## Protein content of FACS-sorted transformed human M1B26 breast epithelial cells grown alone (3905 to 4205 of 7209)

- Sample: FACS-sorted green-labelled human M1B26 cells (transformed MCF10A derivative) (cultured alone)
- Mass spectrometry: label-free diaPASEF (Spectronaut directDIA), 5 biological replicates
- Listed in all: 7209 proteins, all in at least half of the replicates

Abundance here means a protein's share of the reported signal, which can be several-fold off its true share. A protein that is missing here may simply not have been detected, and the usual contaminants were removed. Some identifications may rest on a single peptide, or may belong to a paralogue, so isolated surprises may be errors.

| gene | abundance (ppm) | found in |
| --- | --- | --- |
| CDK5 | 25 | 5/5 |
| COG4 | 25 | 5/5 |
| GOLIM4 | 25 | 5/5 |
| VTI1B | 25 | 5/5 |
| ATRX | 25 | 5/5 |
| MYCNOS | 25 | 5/5 |
| MAP1LC3B2/MAP1LC3B | 25 | 5/5 |
| NOL12 | 25 | 5/5 |
| FNBP4 | 25 | 5/5 |
| POLR1F | 25 | 5/5 |
| GLRX2 | 25 | 5/5 |
| TIMMDC1 | 25 | 5/5 |
| CLCA2 | 25 | 5/5 |
| NUDT16 | 25 | 5/5 |
| UNG | 25 | 5/5 |
| NMI | 25 | 5/5 |
| UBE4A | 25 | 5/5 |
| SELENOO | 25 | 5/5 |
| TAMM41 | 25 | 5/5 |
| TMEM126B | 25 | 5/5 |
| NAA20 | 25 | 5/5 |
| ITGB6 | 25 | 5/5 |
| FADS2 | 25 | 5/5 |
| USP16 | 25 | 5/5 |
| ITSN1 | 25 | 5/5 |
| HIP1 | 25 | 5/5 |
| CTSA | 25 | 5/5 |
| MYD88 | 25 | 5/5 |
| SMAD3 | 25 | 5/5 |
| GUSB | 25 | 5/5 |
| CLYBL | 25 | 5/5 |
| PSME3IP1 | 25 | 5/5 |
| PEX5 | 25 | 5/5 |
| ELOVL1 | 24 | 5/5 |
| METTL2A | 24 | 5/5 |
| SLC35A4 | 24 | 5/5 |
| MAD1L1 | 24 | 5/5 |
| MICAL3 | 24 | 5/5 |
| SLMAP | 24 | 5/5 |
| ZC3H4 | 24 | 5/5 |
| SMARCAD1 | 24 | 5/5 |
| OGFOD1 | 24 | 5/5 |
| RXRA | 24 | 5/5 |
| NFU1 | 24 | 5/5 |
| STRN4 | 24 | 5/5 |
| WDR89 | 24 | 5/5 |
| MCAM | 24 | 5/5 |
| CTDP1 | 24 | 5/5 |
| TRRAP | 24 | 5/5 |
| WDHD1 | 24 | 5/5 |
| EDEM3 | 24 | 5/5 |
| LTV1 | 24 | 5/5 |
| TMEM258 | 24 | 5/5 |
| RABGEF1 | 24 | 5/5 |
| ATP5IF1 | 24 | 5/5 |
| AVL9 | 24 | 5/5 |
| COG1 | 24 | 5/5 |
| COQ7 | 24 | 5/5 |
| EPN2 | 24 | 5/5 |
| MYH11 | 24 | 4/5 |
| CDK6 | 24 | 5/5 |
| RABEP2 | 24 | 5/5 |
| COX6B1 | 24 | 5/5 |
| PPIP5K2 | 24 | 5/5 |
| AP4M1 | 24 | 5/5 |
| ARHGEF5 | 24 | 5/5 |
| HINT2 | 24 | 5/5 |
| NECAP2 | 24 | 5/5 |
| HAUS2 | 24 | 5/5 |
| MDC1 | 24 | 5/5 |
| ITM2B | 24 | 5/5 |
| STAM2 | 24 | 5/5 |
| OARD1 | 24 | 5/5 |
| AGO1 | 24 | 5/5 |
| WDFY1 | 24 | 5/5 |
| TOR1B | 24 | 5/5 |
| ITCH | 24 | 5/5 |
| PPP3R1 | 24 | 5/5 |
| CERT1 | 24 | 5/5 |
| RPS6KA5 | 24 | 5/5 |
| UBL4A | 24 | 5/5 |
| IRAK4 | 24 | 5/5 |
| KDM2B | 24 | 4/5 |
| COG6 | 24 | 5/5 |
| CD14 | 24 | 5/5 |
| MADD | 24 | 5/5 |
| ZFP69B | 24 | 5/5 |
| UBAC2 | 24 | 5/5 |
| ZNG1F/ZNG1C/ZNG1E/… | 24 | 5/5 |
| STK11IP | 24 | 5/5 |
| FARS2 | 24 | 5/5 |
| DPH2 | 24 | 5/5 |
| SLC11A2 | 24 | 5/5 |
| TARBP1 | 24 | 5/5 |
| PUDP | 24 | 5/5 |
| COMMD3 | 24 | 5/5 |
| KDELR1/KDELR2 | 24 | 5/5 |
| MORF4L2 | 24 | 5/5 |
| POLR3K | 24 | 5/5 |
| RCN2 | 24 | 5/5 |
| C1orf122 | 24 | 5/5 |
| ITGB8 | 24 | 4/5 |
| PTPN14 | 24 | 5/5 |
| VPS33A | 24 | 5/5 |
| TTI1 | 24 | 5/5 |
| ARPIN | 24 | 5/5 |
| PLEKHA5 | 24 | 5/5 |
| ARID2 | 24 | 5/5 |
| UHRF2 | 24 | 5/5 |
| CAMKK1 | 23 | 5/5 |
| HPCAL1 | 23 | 5/5 |
| NUBP1 | 23 | 5/5 |
| NTMT1 | 23 | 5/5 |
| GPALPP1 | 23 | 5/5 |
| WRAP73 | 23 | 5/5 |
| ANKRD29 | 23 | 5/5 |
| MET | 23 | 5/5 |
| RBFA | 23 | 5/5 |
| CCDC59 | 23 | 5/5 |
| WIPI2 | 23 | 5/5 |
| METTL2B | 23 | 5/5 |
| ALG10/ALG10B | 23 | 5/5 |
| AMFR | 23 | 5/5 |
| COPRS | 23 | 5/5 |
| VCPIP1 | 23 | 5/5 |
| PPP1R2 | 23 | 5/5 |
| TUBGCP4 | 23 | 5/5 |
| TRIM32 | 23 | 5/5 |
| CAAP1 | 23 | 5/5 |
| CHCHD1 | 23 | 5/5 |
| NT5C | 23 | 5/5 |
| GIT2 | 23 | 5/5 |
| MIDEAS | 23 | 5/5 |
| BUD13 | 23 | 5/5 |
| RBBP6 | 23 | 5/5 |
| DHX33 | 23 | 5/5 |
| USP19 | 23 | 5/5 |
| MAP4K5 | 23 | 5/5 |
| ACTR1A | 23 | 5/5 |
| DUS2 | 23 | 5/5 |
| TRAPPC9 | 23 | 5/5 |
| DGLUCY | 23 | 5/5 |
| PANK4 | 23 | 5/5 |
| ATP2C1 | 23 | 5/5 |
| GATD1 | 23 | 5/5 |
| SFT2D2 | 23 | 5/5 |
| EXOC5 | 23 | 5/5 |
| GTF2A2 | 23 | 5/5 |
| CCDC137 | 23 | 5/5 |
| RAC3 | 23 | 5/5 |
| PPP4R2 | 23 | 5/5 |
| GNB4 | 23 | 5/5 |
| MSRA | 23 | 5/5 |
| TSPAN14 | 23 | 5/5 |
| HMG20A | 23 | 5/5 |
| BTAF1 | 23 | 5/5 |
| USP36 | 23 | 5/5 |
| RIPK2 | 23 | 5/5 |
| CBX8 | 23 | 5/5 |
| PNKP | 23 | 5/5 |
| SLC35F2 | 23 | 5/5 |
| ADAM17 | 23 | 5/5 |
| AMDHD2 | 23 | 5/5 |
| RBM15B | 23 | 5/5 |
| PROCR | 23 | 5/5 |
| DERA | 23 | 5/5 |
| EHMT1 | 23 | 5/5 |
| ADD2 | 23 | 5/5 |
| TRIQK | 23 | 5/5 |
| MINPP1 | 23 | 5/5 |
| AGPAT4 | 23 | 5/5 |
| SELENOF | 23 | 5/5 |
| GOLPH3 | 23 | 5/5 |
| C2CD5 | 23 | 5/5 |
| ITGA1 | 23 | 5/5 |
| SCRN3 | 23 | 5/5 |
| PIK3R4 | 23 | 5/5 |
| ARID3B | 23 | 5/5 |
| CWC22 | 23 | 5/5 |
| ZC3H7B | 23 | 5/5 |
| OTUD7B | 23 | 5/5 |
| DDX55 | 23 | 5/5 |
| STX12 | 23 | 5/5 |
| GLUL | 23 | 5/5 |
| LRRC8A | 23 | 5/5 |
| LAMTOR2 | 23 | 5/5 |
| MPI | 23 | 5/5 |
| HSP90AB2P | 23 | 5/5 |
| TMA16 | 23 | 5/5 |
| RNF114 | 23 | 5/5 |
| DMAC2 | 22 | 5/5 |
| TIMM23 | 22 | 5/5 |
| NDUFA3 | 22 | 5/5 |
| VPS52 | 22 | 5/5 |
| TRAPPC8 | 22 | 5/5 |
| STX5 | 22 | 5/5 |
| EHBP1L1 | 22 | 5/5 |
| GPN1 | 22 | 5/5 |
| PHRF1 | 22 | 5/5 |
| ENDOG | 22 | 5/5 |
| SH3D19 | 22 | 5/5 |
| LYRM2 | 22 | 5/5 |
| RAMAC | 22 | 5/5 |
| PVR | 22 | 5/5 |
| SLC30A5 | 22 | 5/5 |
| POLA1 | 22 | 5/5 |
| UBQLN4 | 22 | 5/5 |
| SMAP1 | 22 | 5/5 |
| URB2 | 22 | 5/5 |
| FLVCR1 | 22 | 5/5 |
| ENG | 22 | 5/5 |
| CCS | 22 | 5/5 |
| IPO11 | 22 | 5/5 |
| SCLY | 22 | 5/5 |
| HLTF | 22 | 5/5 |
| POLD3 | 22 | 5/5 |
| VANGL1 | 22 | 5/5 |
| ATP6V0A2 | 22 | 5/5 |
| NGF | 22 | 5/5 |
| ARK2N | 22 | 5/5 |
| FAM169A | 22 | 5/5 |
| AK6 | 22 | 5/5 |
| PGM2L1 | 22 | 3/5 |
| CFAP97 | 22 | 5/5 |
| GALT | 22 | 5/5 |
| AMMECR1 | 22 | 5/5 |
| STX10 | 22 | 5/5 |
| TBC1D23 | 22 | 5/5 |
| DSC2 | 22 | 5/5 |
| PCM1 | 22 | 5/5 |
| OPTN | 22 | 5/5 |
| SLC6A6 | 22 | 5/5 |
| ARRB1 | 22 | 5/5 |
| SMARCA2 | 22 | 5/5 |
| SRGAP1 | 22 | 5/5 |
| RPAIN | 22 | 5/5 |
| MED15 | 22 | 5/5 |
| DHX29 | 22 | 5/5 |
| DHX38 | 22 | 5/5 |
| TMEM70 | 22 | 5/5 |
| TCAF1 | 22 | 5/5 |
| KIF1B | 22 | 5/5 |
| TMED8 | 22 | 5/5 |
| CIP2A | 22 | 5/5 |
| ARL5B | 22 | 5/5 |
| ABL2 | 22 | 5/5 |
| PARD3 | 22 | 5/5 |
| WIZ | 22 | 5/5 |
| MED23 | 22 | 5/5 |
| TOM1L2 | 22 | 5/5 |
| UXS1 | 22 | 5/5 |
| STARD7 | 22 | 5/5 |
| GPC1 | 22 | 5/5 |
| SMAP2 | 22 | 5/5 |
| LXN | 22 | 5/5 |
| MT-ND5 | 22 | 5/5 |
| MRS2 | 22 | 5/5 |
| ACADS | 22 | 5/5 |
| PIGK | 22 | 5/5 |
| CA12 | 22 | 5/5 |
| DIP2A | 22 | 5/5 |
| UACA | 22 | 5/5 |
| CCDC9 | 22 | 5/5 |
| UBE2A | 21 | 5/5 |
| HSPA2 | 21 | 5/5 |
| TRIM56 | 21 | 5/5 |
| PRKCA | 21 | 5/5 |
| MCL1 | 21 | 5/5 |
| TAOK3 | 21 | 5/5 |
| REEP3 | 21 | 5/5 |
| CENPC | 21 | 5/5 |
| SLC37A3 | 21 | 4/5 |
| DOHH | 21 | 5/5 |
| LAMP2 | 21 | 5/5 |
| RANBP9 | 21 | 5/5 |
| POLR3H | 21 | 5/5 |
| ROMO1 | 21 | 5/5 |
| CDC40 | 21 | 5/5 |
| GEMIN2 | 21 | 5/5 |
| TASOR | 21 | 5/5 |
| AGAP3 | 21 | 5/5 |
| SWAP70 | 21 | 5/5 |
| NLRX1 | 21 | 5/5 |
| BPHL | 21 | 5/5 |
| RAB12 | 21 | 5/5 |
| JMJD1C | 21 | 5/5 |
| PREPL | 21 | 5/5 |
| RSF1 | 21 | 5/5 |
| RGS10 | 21 | 5/5 |
| CBL | 21 | 5/5 |
| TMEM230 | 21 | 5/5 |
| PTP4A2 | 21 | 5/5 |
| FTSJ1 | 21 | 5/5 |
| RHOB | 21 | 5/5 |
| DCAF6 | 21 | 5/5 |
| TOLLIP | 21 | 5/5 |
| BRD3 | 21 | 5/5 |
| EPS8 | 21 | 5/5 |
| DHRS13 | 21 | 5/5 |
| FAM241A | 21 | 5/5 |
| LPCAT4 | 21 | 5/5 |